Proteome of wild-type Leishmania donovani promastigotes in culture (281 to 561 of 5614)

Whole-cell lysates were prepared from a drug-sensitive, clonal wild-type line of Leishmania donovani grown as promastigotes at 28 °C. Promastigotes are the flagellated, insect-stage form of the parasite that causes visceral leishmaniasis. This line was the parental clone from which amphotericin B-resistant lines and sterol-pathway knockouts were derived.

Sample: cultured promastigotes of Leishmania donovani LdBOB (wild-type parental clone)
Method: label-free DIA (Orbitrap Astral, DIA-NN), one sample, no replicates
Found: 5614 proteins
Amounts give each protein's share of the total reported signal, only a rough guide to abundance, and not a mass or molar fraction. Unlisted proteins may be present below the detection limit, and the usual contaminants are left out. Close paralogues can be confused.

rank	symbol	protein	amount (%)
281	LDBPK_231570	Dynein heavy chain, putative	0.064
282	CGC20_14800	T-complex protein 1 subunit eta	0.064
283	CGC20_35685	Nuclear transport factor 2	0.064
284	CGC21_11715	Biotin--[acetyl-CoA-carboxylase] ligase	0.064
285	LDBPK_140460	Nuclear migration protein nudC	0.063
286	CGC20_2380	Domain found in IF2B/IF5 family protein	0.063
287	CGC21_30530	Glutathionylspermidine synthase preATP-grasp family protein	0.063
288	CGC20_16445	NADH-cytochrome b5 reductase, putative	0.063
289	CGC20_18760	phosphoglycerate mutase (2,3-diphosphoglycerate-independent)	0.063
290	CGC20_10175	Hypothetical_protein_conserved	0.063
291	CGC21_6235	threonine--tRNA ligase	0.062
292	CGC20_20850	RuvB-like helicase	0.062
293	CGC20_7260	Adenosine kinase	0.062
294	CGC20_28260	Large ribosomal subunit protein eL22	0.062
295	CGC21_14295	glycine--tRNA ligase	0.062
296	CGC20_27920	ATP-dependent protease HslVU, peptidase subunit	0.061
297	CGC21_1920	Putative lysine decarboxylase family protein	0.061
298	CGC21_38830	CCT-theta	0.061
299	CGC20_7945	Mitochondrial RNA binding protein 2	0.06
300	CGC21_22660	Eukaryotic translation initiation factor 3 subunit E	0.06
301	CGC20_24465	very-long-chain (3R)-3-hydroxyacyl-CoA dehydratase	0.06
302	CGC20_28370	rRNA 2'-O-methyltransferase fibrillarin	0.06
303	CGC21_34110	methionine--tRNA ligase	0.06
304	CGC20_4875	protein disulfide-isomerase	0.06
305	CGC21_32425	Carbon-nitrogen hydrolase family protein	0.06
306	CGC20_1130	Hypothetical_protein_conserved	0.059
307	LDBPK_250550	Scd6-like Sm domain containing protein, putative	0.059
308	CGC20_16835	60S ribosomal protein L44, putative	0.059
309	LDBPK_363940	40S ribosomal protein S27-1, putative	0.059
310	CGC20_39375	Elongation factor Tu GTP binding domain family protein	0.058
311	CGC20_3000	ADP ribosylation factor 1	0.058
312	CGC20_6545	Reticulon-like protein	0.058
313	gnd	6-phosphogluconate dehydrogenase, decarboxylating	0.058
314	CGC20_0400	Short chain dehydrogenase family protein	0.058
315	CGC21_24160	Exosome-associated protein 3	0.057
316	CGC20_18475	Endoribonuclease L-PSP (Pb5), putative	0.057
317	CGC20_15580	60S ribosomal protein L12, putative	0.057
318	CGC21_24535	WD domain, G-beta repeat family protein	0.057
319	LDBPK_312060	Succinyl-diaminopimelate desuccinylase-like protein	0.056
320	CGC21_2090	Farnesyl pyrophosphate synthase	0.056
321	LDBPK_100940	peptidylprolyl isomerase	0.056
322	CGC20_6180	MORN repeat family protein	0.056
323	CGC21_23135	AMP-binding enzyme family protein	0.056
324	CGC21_32755	Putative tRNA binding domain family protein	0.056
325	CGC20_21935	Proteasome subunit alpha type	0.055
326	CGC21_36940	Prolyl endopeptidase	0.055
327	CGC20_16155	Centrin, putative	0.055
328	CGC20_39645	protein-serine/threonine phosphatase	0.055
329	CGC21_15100	Phosphoribosylpyrophosphate synthetase, putative	0.055
330	CGC20_20280	Proteasome subunit beta	0.055
331	CGC20_34505	CS domain family protein	0.055
332	LDBPK_161500	Hypothetical_protein_conserved	0.054
333	CGC20_28355	ATP synthase (E/31 kDa) subunit family protein	0.054
334	LDBPK_050140	RNA helicase	0.054
335	CGC20_14810	Proteasome subunit beta	0.054
336	LDBPK_291330	Hsp70 protein/TPR repeat/Tetratricopeptide repeat, putative	0.054
337	CGC20_26445	Hypothetical_protein_conserved	0.054
338	CGC21_24990	Transaldolase	0.054
339	CGC20_11675	Ubiquitin carboxyl-terminal hydrolase	0.053
340	CGC20_9600	RNA recognition motif family protein	0.053
341	CGC20_0260	Reiske iron-sulfur protein, putative	0.053
342	LDBPK_271220	Uncharacterized protein	0.053
343	CGC20_28105	EF-hand domain pair family protein	0.053
344	CGC21_17240	Mitochondrial RNA binding protein, putative	0.053
345	CGC20_36355	Dual specificity phosphatase, catalytic domain family protein	0.052
346	LDBPK_240130	Ankyrin/TPR repeat protein	0.052
347	PCNA	Proliferating cell nuclear antigen	0.052
348	CGC20_11095	Paraflagellar rod component	0.052
349	CGC20_9015	Core histone H2A/H2B/H3/H4 family protein	0.051
350	CGC20_24650	RNA binding protein, putative	0.051
351	CGC20_35660	Ras family protein	0.051
352	LDBPK_290330	TPR_repeat/Tetratricopeptide_repeat_putative/Pfam:PF13414/Pfam:PF00515/Pfam:PF13371	0.051
353	LDBPK_242100	Tubulin folding cofactor D, putative	0.05
354	CGC20_6465	Small glutamine-rich tetratricopeptide repeat protein, putative	0.05
355	CGC20_5450	Methyltransferase domain containing protein, putative	0.05
356	CGC21_32995	Carboxypeptidase Taq (M32) metallopeptidase family protein	0.05
357	CGC20_0865	Hypothetical_protein_conserved	0.05
358	CGC21_4495	Carboxypeptidase Taq (M32) metallopeptidase family protein	0.05
359	LDBPK_342350	Flagellar attachment zone protein 1 conserved domain-containing protein	0.049
360	LDBPK_320240	Dynein light chain	0.049
361	nh2	Inosine-guanine nucleoside hydrolase, putative	0.049
362	LDBPK_160550	aspartate carbamoyltransferase	0.049
363	LDBPK_190440	Nucleosome assembly protein, putative	0.049
364	CGC21_29065	Phosphatase-like protein	0.049
365	CGC20_14255	Polyadenylate-binding protein	0.049
366	LDBPK_303290	glutamate--tRNA ligase	0.049
367	CGC20_10225	Succinyl-CoA:3-ketoacid-coenzyme A transferase	0.049
368	CGC21_27960	HMG (High mobility group) box family protein	0.049
369	LDBPK_110960	40S ribosomal protein S5	0.048
370	CGC21_30915	Mitochondrial RNA binding protein 1	0.048
371	LDBPK_340150	Malate dehydrogenase	0.048
372	LDBPK_220440	Proteasome regulatory ATPase subunit 1, putative	0.048
373	LDBPK_071150	RNA binding protein-like protein	0.048
374	CGC21_6125	Flavocytochrome c family protein	0.048
375	CGC20_1485	Cytochrome C1 family protein	0.048
376	CGC21_3370	Nuclear transport factor 2 (NTF2) domain containing protein, putative	0.048
377	LDBPK_303170	valine--tRNA ligase	0.047
378	LDBPK_303480	Protein mkt1, putative	0.047
379	CGC20_30630	serine--tRNA ligase	0.047
380	LDBPK_191010	phenylalanine--tRNA ligase	0.047
381	CGC20_6265	Translocon-associated protein beta (TRAPB) family protein	0.047
382	LDBPK_332640	Mitochondrial RNA binding complex 1 subunit	0.047
383	CGC20_12645	Malate dehydrogenase	0.047
384	CGC20_30705	Proteasome subunit alpha type	0.047
385	CGC20_14015	Proteasome subunit beta	0.046
386	CGC21_32910	GMP synthase (glutamine-hydrolyzing)	0.046
387	CGC20_11625	fumarate hydratase	0.046
388	CGC20_32520	ERF1 domain 1/eRF1 domain 2/eRF1 domain 3, putative	0.046
389	LDBPK_310090	C3H1-type domain-containing protein	0.046
390	CGC20_24540	Serine/threonine-protein phosphatase	0.046
391	CGC21_13165	Clathrin heavy chain	0.046
392	CGC21_33425	leucine--tRNA ligase	0.046
393	CGC21_26500	RuvB-like helicase	0.045
394	CGC20_5875	U2 splicing auxiliary factor, putative	0.045
395	CGC20_4925	Glutathione peroxidase	0.045
396	CGC21_25060	Carbamoyl-phosphate synthase, large subunit	0.045
397	g6pdh	Glucose-6-phosphate 1-dehydrogenase	0.045
398	CGC20_18555	Peptidyl-prolyl cis-trans isomerase	0.045
399	LDBPK_111000	Pyruvate, phosphate dikinase	0.045
400	LDBPK_342680	Regulatory subunit of protein kinase a-like protein	0.045
401	LDBPK_020710	Metallo-peptidase, Clan MA(E), Family M3	0.045
402	CGC21_31765	Asparagine synthetase a, putative	0.045
403	LDBPK_331610	PRA1 family protein	0.045
404	CGC21_21395	3-hydroxyisobutyryl-CoA hydrolase	0.045
405	LDBPK_290060	tryptophan--tRNA ligase	0.044
406	LDBPK_344120	H/ACA ribonucleoprotein complex subunit	0.044
407	LDBPK_311770	Nucleosome assembly protein-like protein	0.044
408	CGC20_29090	Proteasome subunit alpha type	0.044
409	LDBPK_220080	Uncharacterized protein	0.044
410	LDBPK_260650	ER membrane protein complex subunit 7 beta-sandwich domain-containing protein	0.043
411	CGC20_7380	histidine--tRNA ligase	0.043
412	LDBPK_350770	Proteasome activator protein pa26, putative	0.043
413	LDBPK_332680	Isocitrate dehydrogenase	0.043
414	CGC20_9375	Ubiquitin-conjugating enzyme E2, Putative	0.043
415	CGC21_38760	ATP synthase delta (OSCP) subunit family protein	0.043
416	LDBPK_111050	Pretranslocation protein, alpha subunit, putative	0.042
417	CGC21_3415	Activator of Hsp90 ATPase, N-terminal family protein	0.042
418	CGC20_23995	Isochorismatase family protein	0.042
419	CGC20_35010	Glucosamine-6-phosphate isomerase	0.042
420	LDBPK_291030	5-histidylcysteine sulfoxide synthase	0.042
421	CGC21_10255	3-hydroxyacyl-ACP dehydratase, putative	0.042
422	SCMT1	Methyltransferase	0.042
423	LDBPK_081680	Mitochondrial carrier protein, putative	0.042
424	CGC20_27380	Arginine N-methyltransferase, putative	0.042
425	CGC20_7265	Amastin surface glycofamily protein	0.042
426	LDBPK_353110	Ubiquitin-like 1-activating enzyme E1A	0.042
427	LDBPK_320020	Nuclear_segregation_protein_putative/GeneDB:LmjF. 32.0020	0.041
428	CGC20_21900	ATP synthase subunit gamma, mitochondrial	0.041
429	LDBPK_301030	p22 protein, putative	0.041
430	CGC20_35835	Glycerol-3-phosphate dehydrogenase	0.041
431	AAH	Adenine aminohydrolase	0.041
432	LDBPK_130760	Mitochondrial processing peptidase alpha subunit, putative	0.041
433	CGC20_18540	Hypothetical_protein_conserved	0.041
434	CGC21_33715	Pyrroline-5-carboxylate reductase	0.041
435	LDBPK_322280	Hypothetical_protein_conserved	0.041
436	LDBPK_331200	DUF7497 domain-containing protein	0.041
437	CGC21_4150	Mak10 subunit, NatC N(Alpha)-terminal acetyltransferase family protein	0.041
438	LDBPK_151230	Nucleoside transporter 1, putative	0.041
439	LDBPK_151200	60S acidic ribosomal protein P2	0.041
440	CGC20_16560	26S proteasome subunit P45 family protein	0.04
441	LDBPK_181230	Prolyl-tRNA synthetase, putative	0.04
442	CGC21_20025	phenylalanine--tRNA ligase	0.04
443	CGC21_37900	Mitogen activated protein kinase, putative	0.04
444	LDBPK_280980	Ribonucleoside-diphosphate reductase	0.04
445	CGC20_21875	Proteasome subunit alpha type	0.04
446	LDBPK_151430	Nucleolar RNA binding protein, putative	0.04
447	CGC21_34880	Alkylglycerone-phosphate synthase	0.04
448	CGC20_5165	Prefoldin subunit 3	0.04
449	LDBPK_353060	lactoylglutathione lyase	0.04
450	CGC20_29060	Proteasome subunit beta	0.04
451	CGC21_21720	Mitochondrial RNA binding complex 1 subunit	0.039
452	LDBPK_303230	3-hydroxy-3-methylglutaryl coenzyme A reductase	0.039
453	LDBPK_354450	LisH domain-containing protein	0.039
454	CGC20_18710	Prolyl endopeptidase	0.039
455	CGC20_1425	Proteasome alpha 7 subunit, putative	0.039
456	LDBPK_360370	Nucleolar protein 10	0.039
457	CGC20_0885	Ubiquinol-cytochrome C reductase complex 14kD subunit family protein	0.039
458	CGC21_27915	U-box domain family protein	0.039
459	CGC21_19630	Glycylpeptide N-tetradecanoyltransferase	0.039
460	CGC21_16025	Malic enzyme, NAD binding domain family protein	0.039
461	LDBPK_111160	Eukaryotic peptide chain release factor GTP-binding subunit	0.039
462	LDBPK_310010	5-methyltetrahydropteroyltriglutamate--homocysteine S-methyltransferase	0.039
463	CGC20_14125	Isopentenyl-diphosphate delta-isomerase (Type II), putative	0.039
464	CGC21_34055	ABC transporter family protein	0.039
465	CGC20_32915	Acyl-CoA dehydrogenase, C-terminal domain family protein	0.039
466	Sar1	ADP-ribosylation factor family protein	0.039
467	CGC20_15515	Xaa-Pro dipeptidase	0.038
468	LDBPK_010510	Long-chain-fatty-acid-CoA ligase, putative	0.038
469	CGC20_12320	Lysophospholipase, putative	0.038
470	CGC20_15000	Replication factor A protein 3 family protein	0.038
471	CGC20_32375	GMP-PDE, delta subunit family protein	0.038
472	CGC21_15295	Mkiaa0324 protein-like protein	0.038
473	CGC20_0405	Short chain dehydrogenase family protein	0.038
474	LDBPK_251670	Hypothetical_protein_conserved	0.038
475	CGC20_20405	1,2-Dihydroxy-3-keto-5-methylthiopentene dioxygenase, putative	0.038
476	CGC20_26000	Proteasome regulatory non-ATPase subunit, putative	0.038
477	LDBPK_040810	BRCT domain-containing protein	0.038
478	CGC20_37650	Ysine decarboxylase-like protein	0.037
479	CGC21_13530	Tyrosine aminotransferase	0.037
480	LDBPK_366320	MIF4G domain-containing protein	0.037
481	CGC20_21930	Cytochrome c oxidase subunit VI, putative	0.037
482	CGC20_23695	Cytochrome c oxidase subunit IV	0.037
483	CGC20_17110	26S proteasome subunit P45 family protein	0.037
484	CGC21_21370	Uncharacterized protein	0.037
485	CGC20_37005	Prohibitin	0.037
486	LDBPK_354940	TPR repeat family protein	0.037
487	LDBPK_201330	Nucleosome assembly protein (NAP), putative	0.037
488	hgprt	Hypoxanthine phosphoribosyltransferase	0.037
489	LDBPK_322560	Tetratricopeptide repeat family protein	0.036
490	CGC21_34075	Uncharacterized protein	0.036
491	LDBPK_201220	Calpain-like cysteine peptidase, putative	0.036
492	LDBPK_332400	Uncharacterized protein	0.036
493	CGC20_16875	Ubiquitin-conjugating enzyme family protein	0.036
494	LDBPK_221110	Ribonucleoside-diphosphate reductase small chain, putative	0.036
495	CGC20_10440	Phosphoribosylpyrophosphate synthetase 2	0.036
496	CGC21_29510	CTP synthase	0.036
497	CGC21_35005	Phosphatase 2C, putative	0.036
498	CGC21_4565	Proteasome subunit alpha type	0.036
499	LDBPK_230810	Uncharacterized protein	0.036
500	CGC21_33465	Adenylosuccinate synthetase	0.036
501	CGC20_9230	Helix-turn-helix family protein	0.036
502	CGC20_35415	AAA domain (Cdc48 subfamily) protein	0.036
503	LDBPK_221350	ATP-dependent DEAD/H RNA helicase, putative	0.035
504	CGC20_22445	Methionine aminopeptidase 2	0.035
505	CGC21_1265	glutamine--tRNA ligase	0.035
506	CGC20_7155	Importin subunit alpha	0.035
507	CGC20_39580	Glycogen synthase kinase 3, putative	0.035
508	CGC21_8620	CorA-like Mg2+ transporter family protein	0.035
509	CGC21_21010	26S proteasome subunit RPN7 family protein	0.035
510	CGC21_3505	Diphosphomevalonate decarboxylase	0.035
511	CGC20_27240	Hypothetical_protein_conserved	0.035
512	CGC20_27745	19S proteasome regulatory subunit	0.035
513	CGC21_12020	Mevalonate kinase	0.035
514	LDBPK_201390	Coatomer subunit beta	0.035
515	LDBPK_220100	Amino acid permease, putative	0.035
516	CGC20_8620	Regulator of microtubule dynamics protein 1	0.035
517	CGC20_1265	non-specific serine/threonine protein kinase	0.035
518	LDBPK_342110	asparagine--tRNA ligase	0.035
519	LDBPK_363630	oxoglutarate dehydrogenase (succinyl-transferring)	0.034
520	CGC21_22595	CS domain-containing protein	0.034
521	LDBPK_363950	60S ribosomal protein L10a, putative	0.034
522	CGC21_34080	PCI domain family protein	0.034
523	LDBPK_041170	fructose-bisphosphatase	0.034
524	LDBPK_300580	Uncharacterized protein	0.034
525	LDBPK_323320	Ribosomal protein L3, putative	0.034
526	CGC21_11725	Uncharacterized protein	0.034
527	LDBPK_365830	Adenylyl cyclase-associated protein, putative	0.034
528	LDBPK_281940	Replication protein A subunit	0.034
529	CGC21_35230	Prefoldin subunit family protein	0.034
530	LDBPK_230710	Ubiquitin-like 1-activating enzyme E1A	0.034
531	LDBPK_101200	PAB1-binding protein, putative	0.034
532	CGC20_7325	4-methyl-5(Beta-hydroxyethyl)-thiazole monophosphate synthesis protein, putative	0.034
533	CGC20_38575	Elongation of fatty acids protein	0.033
534	CGC21_31030	2-oxoglutarate dehydrogenase subunit, putative	0.033
535	CGC21_10330	Uncharacterized protein	0.033
536	LDBPK_251120	Hypothetical_protein_conserved	0.033
537	CGC20_35845	Mitogen-activated protein kinase	0.033
538	CGC20_2185	JAB1/Mov34/MPN/PAD-1 ubiquitin protease family protein	0.033
539	KYNU	Kynureninase	0.033
540	LDBPK_170700	Acyl CoA binding protein, putative	0.033
541	CGC21_24730	Cytochrome c family protein	0.033
542	CGC21_2495	Uncharacterized protein	0.033
543	LDBPK_211830	Hypothetical_protein_conserved	0.033
544	CGC20_28780	Developmentally regulated GTP-binding protein 1, putative	0.033
545	CGC21_33030	Cyclic nucleotide-binding domain family protein	0.033
546	CGC20_14145	Lsm12 protein, putative	0.033
547	LDBPK_351490	Arginase	0.033
548	CGC20_26685	Cytochrome c oxidase VII, putative	0.033
549	LDBPK_100890	Adenosine/AMP deaminase family protein	0.033
550	CGC20_15725	Tetratricopeptide repeat family protein	0.033
551	CGC21_15345	2, 3-diketo-5-methylthio-1-phosphopentane phosphatase	0.032
552	CGC20_18425	Pteridine reductase	0.032
553	CGC20_24880	Nucleosome assembly protein (NAP) family protein	0.032
554	CGC21_33410	NADH-cytochrome b5 reductase	0.032
555	CGC20_13165	Probable methylthioribulose-1-phosphate dehydratase	0.032
556	CGC21_9205	PUM-HD domain-containing protein	0.032
557	CGC21_19055	PCI domain family protein	0.032
558	CGC21_36905	Uncharacterized protein family (UPF0160), putative	0.032
559	DHCH1	C-1-tetrahydrofolate synthase, cytoplasmic, putative	0.032
560	CGC20_12215	Succinate dehydrogenase [ubiquinone] flavoprotein subunit, mitochondrial	0.032
561	LDBPK_321930	Rab11B GTPase, putative	0.032